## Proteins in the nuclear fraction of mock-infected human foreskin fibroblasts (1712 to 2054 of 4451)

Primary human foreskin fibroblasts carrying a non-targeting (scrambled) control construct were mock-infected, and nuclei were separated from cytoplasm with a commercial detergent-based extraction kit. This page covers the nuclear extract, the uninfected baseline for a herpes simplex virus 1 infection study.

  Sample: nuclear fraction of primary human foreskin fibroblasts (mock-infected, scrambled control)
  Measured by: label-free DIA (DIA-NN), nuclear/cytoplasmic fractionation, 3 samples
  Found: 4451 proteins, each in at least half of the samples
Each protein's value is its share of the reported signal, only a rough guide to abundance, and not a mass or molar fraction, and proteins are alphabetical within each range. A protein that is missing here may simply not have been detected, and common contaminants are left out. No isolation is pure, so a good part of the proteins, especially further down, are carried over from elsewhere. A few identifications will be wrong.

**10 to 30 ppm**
Alanine--tRNA ligase, cytoplasmic (AARS1); Acetyl-CoA acetyltransferase, mitochondrial (ACAT1); ATP-citrate synthase (ACLY); Aconitate hydratase, mitochondrial (ACO2); Acyl-coenzyme A thioesterase 2, mitochondrial (ACOT2/ACOT1); Alpha-centractin (ACTR1A); Adenylate cyclase type 3 (ADCY3); Apoptosis-inducing factor 1, mitochondrial (AIFM1); Aldehyde dehydrogenase 1A1 (ALDH1A1); Mitochondrial 10-formyltetrahydrofolate dehydrogenase (ALDH1L2); Angiomotin-like protein 1 (AMOTL1); Anaphase-promoting complex subunit 2 (ANAPC2); Anaphase-promoting complex subunit 4 (ANAPC4); Anoctamin-10 (ANO10); Anoctamin-6 (ANO6); Apolipoprotein E (APOE); Coatomer subunit delta (ARCN1).
Rho GTPase-activating protein 1 (ARHGAP1); Rho guanine nucleotide exchange factor 12 (ARHGEF12); Rho guanine nucleotide exchange factor 40 (ARHGEF40); AT-rich interactive domain-containing protein 2 (ARID2); PRA1 family protein 3 (ARL6IP5); ATP synthase peripheral stalk subunit OSCP, mitochondrial (ATP5PO); Renin receptor (ATP6AP2); Transcriptional regulator ATRX (ATRX); Galactosylgalactosylxylosylprotein 3-beta-glucuronosyltransferase 3 (B3GAT3); UDP-GlcNAc:betaGal beta-1,3-N-acetylglucosaminyltransferase 9 (B3GNT9); Apoptosis regulator BAX (BAX); Biogenesis of lysosome-related organelles complex 1 subunit 4 (BLOC1S4); Bromodomain-containing protein 1 (BRD1); Peregrin (BRPF1); Mitotic checkpoint protein BUB3 (BUB3); eIF5-mimic protein 2 (BZW1); UPF0711 protein C18orf21 (C18orf21).
UPF0461 protein C5orf24 (C5orf24); Caprin-1 (CAPRIN1); Chromobox protein homolog 5 (CBX5); Coiled-coil and C2 domain-containing protein 1A (CC2D1A); PAT complex subunit CCDC47 (CCDC47); Coiled-coil domain-containing protein 71L (CCDC71L); Cyclin-C (CCNC); Vacuolar fusion protein CCZ1 homolog B (CCZ1B/CCZ1); Cell division cycle protein 16 homolog (CDC16); Cdc42 effector protein 1 (CDC42EP1); Borealin (CDCA8); Cell migration-inducing and hyaluronan-binding protein (CEMIP); Cell surface hyaluronidase CEMIP2 (CEMIP2); Chromatin assembly factor 1 subunit A (CHAF1A); Chromatin assembly factor 1 subunit B (CHAF1B); MICOS complex subunit MIC25 (CHCHD6); Chromodomain-helicase-DNA-binding protein 1 (CHD1).
Charged multivesicular body protein 1b (CHMP1B); Chromatin accessibility complex protein 1 (CHRAC1); Carbohydrate sulfotransferase 14 (CHST14); Cip1-interacting zinc finger protein (CIZ1); Cytoskeleton-associated protein 5 (CKAP5); CLK4-associating serine/arginine rich protein (CLASRP); Chloride intracellular channel protein 4 (CLIC4); CXADR-like membrane protein (CLMP); Coilin (COIL); Collagen alpha-2(V) chain (COL5A2); Collagen alpha-5(VI) chain (COL6A5); Procollagen galactosyltransferase 1 (COLGALT1); Coatomer subunit beta (COPB1); Coatomer subunit epsilon (COPE); Coatomer subunit gamma-1 (COPG1); Cytochrome c oxidase subunit 6B1 (COX6B1); Cytochrome c oxidase subunit 7A2, mitochondrial (COX7A2).
Chondroitin sulfate N-acetylgalactosaminyltransferase 2 (CSGALNACT2); Casein kinase I isoform delta (CSNK1D); Casein kinase I isoform gamma-2 (CSNK1G2/CSNK1G1/CSNK1G3); Cysteine and glycine-rich protein 1 (CSRP1); CTD nuclear envelope phosphatase 1 (CTDNEP1); CTD small phosphatase-like protein 2 (CTDSPL2); Beta-catenin-like protein 1 (CTNNBL1); Homeobox protein cut-like 1 (CUX1); Cytoplasmic FMR1-interacting protein 1 (CYFIP1); CYFIP-related Rac1 interactor B (CYRIB); DCN1-like protein 3 (DCUN1D3); DDRGK domain-containing protein 1 (DDRGK1); ATP-dependent RNA helicase DDX3Y (DDX3Y); Probable ATP-dependent RNA helicase DDX41 (DDX41); Probable ATP-dependent RNA helicase DDX49 (DDX49); 2,4-dienoyl-CoA reductase [(3E)-enoyl-CoA-producing], mitochondrial (DECR1); Protein DEK (DEK).
DENN domain-containing protein 1A (DENND1A); Probable ATP-dependent RNA helicase DHX35 (DHX35); Death-inducer obliterator 1 (DIDO1); DnaJ homolog subfamily B member 4 (DNAJB4); Dedicator of cytokinesis protein 6 (DOCK6/DOCK7); Dolichol-phosphate mannosyltransferase subunit 1 (DPM1); Dihydropyrimidinase-related protein 3 (DPYSL3); Dystrobrevin beta (DTNB/DTNA); Dual specificity protein phosphatase 14 (DUSP14); Cytoplasmic dynein 1 light intermediate chain 2 (DYNC1LI2); Enoyl-CoA hydratase, mitochondrial (ECHS1); EGF-like repeat and discoidin I-like domain-containing protein 3 (EDIL3); Polycomb protein EED (EED); Endonuclease/exonuclease/phosphatase family domain-containing protein 1 (EEPD1); Epidermal growth factor receptor (EGFR); EH domain-containing protein 1 (EHD1); Eukaryotic translation initiation factor 1A, Y-chromosomal (EIF1AY/EIF1AX).
Eukaryotic translation initiation factor 2 subunit 2 (EIF2S2); Eukaryotic translation initiation factor 4 gamma 1 (EIF4G1); Eukaryotic translation initiation factor 4 gamma 2 (EIF4G2); Eukaryotic translation initiation factor 5A-1 (EIF5A); Eukaryotic translation initiation factor 5B (EIF5B); Elongator complex protein 1 (ELP1); ER membrane protein complex subunit 10 (EMC10); ER membrane protein complex subunit 3 (EMC3); Band 4.1-like protein 1 (EPB41L1); Epsin-1 (EPN1); Ergosterol biosynthetic protein 28 homolog (ERG28); Extended synaptotagmin-2 (ESYT2); Eukaryotic peptide chain release factor subunit 1 (ETF1); Protein eva-1 homolog A (EVA1A); Exostosin-2 (EXT2); Coagulation factor XIII A chain (F13A1); Fanconi anemia group I protein (FANCI).
FERM, ARHGEF and pleckstrin domain-containing protein 2 (FARP2); Protocadherin Fat 1 (FAT1); NADPH:adrenodoxin oxidoreductase, mitochondrial (FDXR); Peptidyl-prolyl cis-trans isomerase FKBP11 (FKBP11); Filamin-B (FLNB); 40S small subunit processome assembly factor 1 (FSAF1); RNA-binding protein FXR2 (FXR2); Polypeptide N-acetylgalactosaminyltransferase 15 (GALNT15); ATPase GET3 (GET3); Golgi to ER traffic protein 4 homolog (GET4); Guanine nucleotide-binding protein subunit alpha-13 (GNA13); Guanine nucleotide-binding protein-like 3-like protein (GNL3L); Glutamate-rich WD repeat-containing protein 1 (GRWD1); General transcription factor 3C polypeptide 4 (GTF3C4); Protein HEXIM1 (HEXIM1); Hexokinase-2 (HK2); High mobility group protein 20A (HMG20A).
High mobility group nucleosome-binding domain-containing protein 4 (HMGN4); Heterogeneous nuclear ribonucleoprotein U-like protein 1 (HNRNPUL1); Estradiol 17-beta-dehydrogenase 11 (HSD17B11); Peroxisomal multifunctional enzyme type 2 (HSD17B4); Alpha-internexin (INA); Chromatin-remodeling ATPase INO80 (INO80); INO80 complex subunit C (INO80C); INO80 complex subunit E (INO80E); Phosphatidylinositol 3,4,5-trisphosphate 5-phosphatase 2 (INPPL1); Integrator complex subunit 15 (INTS15); Integrator complex subunit 2 (INTS2); Integrator complex subunit 5 (INTS5); Integrator complex subunit 9 (INTS9); Interferon-stimulated 20 kDa exonuclease-like 2 (ISG20L2); IST1 homolog (IST1); Junctional cadherin 5-associated protein (JCAD); Calcium-activated potassium channel subunit alpha-1 (KCNMA1).
ER lumen protein-retaining receptor 1 (KDELR1); ER lumen protein-retaining receptor 2 (KDELR2); Lysine-specific demethylase 5A (KDM5A); Kinesin-like protein KIF22 (KIF22); Lysine-rich nucleolar protein 1 (KNOP1); Ragulator complex protein LAMTOR5 (LAMTOR5); Delta(14)-sterol reductase LBR (LBR); LHFPL tetraspan subfamily member 6 protein (LHFPL6); Protein lin-7 homolog A (LIN7A/LIN7C); Leucyl-cystinyl aminopeptidase (LNPEP); Leucine zipper protein 1 (LUZP1); Membrane-associated guanylate kinase, WW and PDZ domain-containing protein 1 (MAGI1); Alpha-mannosidase 2x (MAN2A2); MAP7 domain-containing protein 1 (MAP7D1); Mitogen-activated protein kinase 3 (MAPK3); Myristoylated alanine-rich C-kinase substrate (MARCKS); Methyl-CpG-binding domain protein 3 (MBD3).
Malate dehydrogenase, cytoplasmic (MDH1); Mediator of RNA polymerase II transcription subunit 13-like (MED13L); Mediator of RNA polymerase II transcription subunit 19 (MED19); Malectin (MLEC); Mannosyl-oligosaccharide glucosidase (MOGS); Helicase MOV-10 (MOV10); DNA-3-methyladenine glycosylase (MPG); M-phase phosphoprotein 6 (MPHOSPH6); Mitochondrial inner membrane protein Mpv17 (MPV17); C-type mannose receptor 2 (MRC2); Large ribosomal subunit protein bL9m (MRPL9); Serine/threonine-protein kinase mTOR (MTOR); Mitochondrial ubiquitin ligase activator of NFKB 1 (MUL1); Myosin light chain 6B (MYL6B); Unconventional myosin-XIX (MYO19); Alpha-soluble NSF attachment protein (NAPA); Asparagine--tRNA ligase, cytoplasmic (NARS1).
Probable N-acetyltransferase 14 (NAT14); Nuclear receptor corepressor 1 (NCOR1); NADH dehydrogenase [ubiquinone] 1 alpha subcomplex subunit 10, mitochondrial (NDUFA10); NADH dehydrogenase [ubiquinone] 1 alpha subcomplex subunit 2 (NDUFA2); Cytochrome c oxidase subunit NDUFA4 (NDUFA4); NADH dehydrogenase [ubiquinone] 1 beta subcomplex subunit 11, mitochondrial (NDUFB11); NADH dehydrogenase [ubiquinone] 1 subunit C2 (NDUFC2); NADH dehydrogenase [ubiquinone] iron-sulfur protein 5 (NDUFS5); NADH dehydrogenase [ubiquinone] flavoprotein 1, mitochondrial (NDUFV1); Nuclear factor related to kappa-B-binding protein (NFRKB); Nuclear transcription factor Y subunit beta (NFYB); Na(+)/H(+) exchange regulatory cofactor NHE-RF2 (NHERF2); NK-tumor recognition protein (NKTR); Nucleoside diphosphate kinase 3 (NME3); Neuroplastin (NPTN); Neurotrimin (NTM); Tudor-interacting repair regulator protein (NUDT16L1).
Outer dense fiber protein 2 (ODF2); Oxysterol-binding protein-related protein 1 (OSBPL1A); Protein kinase C and casein kinase substrate in neurons protein 3 (PACSIN3); Protein mono-ADP-ribosyltransferase PARP4 (PARP4); Pre-B-cell leukemia transcription factor-interacting protein 1 (PBXIP1); Pyruvate carboxylase, mitochondrial (PC); Pericentrin (PCNT); Pyruvate dehydrogenase E1 component subunit alpha, somatic form, mitochondrial (PDHA1); Pyruvate dehydrogenase E1 component subunit beta, mitochondrial (PDHB); Peroxisome biogenesis factor 10 (PEX10); Geranylgeranyl transferase type-1 subunit beta (PGGT1B); Phosphatidylinositol 3-kinase catalytic subunit type 3 (PIK3C3); Phosphatidylinositol 4-phosphate 5-kinase type-1 alpha (PIP5K1A); Urokinase-type plasminogen activator (PLAU); Phospholipase D1 (PLD1); Phospholipase D2 (PLD2); Plasminogen receptor (KT) (PLGRKT).
Perilipin-3 (PLIN3); DNA-directed RNA polymerase I subunit RPA2 (POLR1B); DNA-directed RNA polymerase I subunit RPA43 (POLR1F); DNA-directed RNA polymerase III subunit RPC4 (POLR3D); Ribonuclease P protein subunit p29 (POP4); Peptidyl-prolyl cis-trans isomerase-like 3 (PPIL3); Neurabin-2 (PPP1R9B); Guanine nucleotide-exchange factor SEC12 (PREB); cAMP-dependent protein kinase type I-alpha regulatory subunit (PRKAR1A); Glucosidase 2 subunit beta (PRKCSH); Proline-rich protein 14 (PRR14); Phosphatidylserine synthase 2 (PTDSS2); Peroxisomal membrane protein 4 (PXMP4); Pyrroline-5-carboxylate reductase 2 (PYCR2); Glutaminyl-peptide cyclotransferase-like protein (QPCTL); Sulfhydryl oxidase 1 (QSOX1); Ras-related protein Rab-14 (RAB14).
Ras-related protein Rab-2A (RAB2A); Ran-specific GTPase-activating protein (RANBP1); Ran-binding protein 6 (RANBP6); Ran-binding protein 9 (RANBP9); Putative RNA-binding protein 15B (RBM15B); RNA-binding protein 4 (RBM4); Reticulocalbin-1 (RCN1); RalBP1-associated Eps domain-containing protein 1 (REPS1); RANBP2-like and GRIP domain-containing protein 5/6 (RGPD5); Regulator of microtubule dynamics protein 2 (RMDN2); E3 ubiquitin-protein ligase RING2 (RNF2); Replication protein A 70 kDa DNA-binding subunit (RPA1); Ribosomal RNA processing protein 36 homolog (RRP36); Protein S100-A11 (S100A11); Protein S100-A9 (S100A9); SAP30-binding protein (SAP30BP); Splicing factor, arginine/serine-rich 19 (SCAF1).
Lysosome membrane protein 2 (SCARB2); Protein transport protein Sec23A (SEC23A); Sentrin-specific protease 1 (SENP1); Septin-11 (SEPTIN11); Plasminogen activator inhibitor 1 (SERPINE1); Histone-lysine N-methyltransferase SETD2 (SETD2); Sideroflexin-1 (SFXN1); Sigma non-opioid intracellular receptor 1 (SIGMAR1); Paired amphipathic helix protein Sin3b (SIN3B); Ski oncogene (SKI); SLAIN motif-containing protein 2 (SLAIN2); Solute carrier family 12 member 2 (SLC12A2); Solute carrier family 15 member 4 (SLC15A4); Monocarboxylate transporter 1 (SLC16A1); Solute carrier family 2, facilitated glucose transporter member 1 (SLC2A1); Zinc transporter 6 (SLC30A6); Kanadaptin (SLC4A1AP).
Pre-mRNA-splicing factor SLU7 (SLU7); SWI/SNF-related matrix-associated actin-dependent regulator of chromatin subfamily D member 1 (SMARCD1); Structural maintenance of chromosomes protein 6 (SMC6); Essential MCU regulator, mitochondrial (SMDT1); Sorting nexin-3 (SNX3); Superoxide dismutase [Mn], mitochondrial (SOD2); Cytospin-A (SPECC1L); Spindlin-1 (SPIN1); Signal recognition particle 9 kDa protein (SRP9); Serine/arginine repetitive matrix protein 1 (SRRM1); Serine/arginine-rich splicing factor 5 (SRSF5); Hsc70-interacting protein (ST13/ST13P4); Metalloreductase STEAP3 (STEAP3); Spermatid perinuclear RNA-binding protein (STRBP); Syntaxin-12 (STX12); Syntaxin-5 (STX5); Syntaxin-7 (STX7).
Syntaxin-binding protein 5 (STXBP5); Synaptophysin-like protein 1 (SYPL1); Transcriptional adapter 2-beta (TADA2B); Transcription initiation factor TFIID subunit 12 (TAF12); Transport and Golgi organization protein 6 homolog (TANGO6); Protein TASOR 2 (TASOR2); Serine/threonine-protein kinase TBK1 (TBK1); F-box-like/WD repeat-containing protein TBL1Y (TBL1Y/TBL1XR1); Transducin beta-like protein 2 (TBL2); TATA-box-binding protein (TBP); Transcription factor AP-2-alpha (TFAP2A); Transcription factor AP-2-delta (TFAP2D); THAP domain-containing protein 11 (THAP11); Mitochondrial import inner membrane translocase subunit Tim21 (TIMM21); Transmembrane emp24 domain-containing protein 4 (TMED4); Transmembrane emp24 domain-containing protein 5 (TMED5); Transmembrane protein 104 (TMEM104).
Transmembrane protein 192 (TMEM192); Transmembrane protein 9B (TMEM9B); Tropomodulin-1 (TMOD1); 182 kDa tankyrase-1-binding protein (TNKS1BP1); Toll-interacting protein (TOLLIP); Torsin-4A (TOR4A); Trophoblast glycoprotein (TPBG); Tumor protein D54 (TPD52L2); Pachytene checkpoint protein 2 homolog (TRIP13); tRNA (guanine(27)-N(2))-dimethyltransferase (TRMT1L); Transient receptor potential cation channel subfamily V member 2 (TRPV2); Tetraspanin-3 (TSPAN3); Tetratricopeptide repeat protein 4 (TTC4); Tetratricopeptide repeat protein 7A (TTC7A); Tubulin gamma-1 chain (TUBG1); Thioredoxin domain-containing protein 5 (TXNDC5); Thioredoxin-interacting protein (TXNIP).
Ubiquitin-like domain-containing CTD phosphatase 1 (UBLCP1); Ubiquitin carboxyl-terminal hydrolase isozyme L5 (UCHL5); Protein unc-45 homolog A (UNC45A); Vesicle-associated membrane protein 3 (VAMP3); Valine--tRNA ligase (VARS1); Vitamin K epoxide reductase complex subunit 1 (VKORC1); Vacuolar protein sorting-associated protein 16 homolog (VPS16); Vacuolar protein sorting-associated protein 18 homolog (VPS18); Vesicle transport through interaction with t-SNAREs homolog 1B (VTI1B); YEATS domain-containing protein 2 (YEATS2); Protein yippee-like 5 (YPEL5); Zinc finger CCCH domain-containing protein 13 (ZC3H13); Zinc finger protein-like 1 (ZFPL1); CAAX prenyl protease 1 homolog (ZMPSTE24); Zinc finger MYM-type protein 2 (ZMYM2); MYND-type zinc finger-containing chromatin reader ZMYND8 (ZMYND8); Zinc finger protein 22 (ZNF22).
Zinc finger protein 579 (ZNF579); Zinc finger protein 668 (ZNF668); Zyxin (ZYX).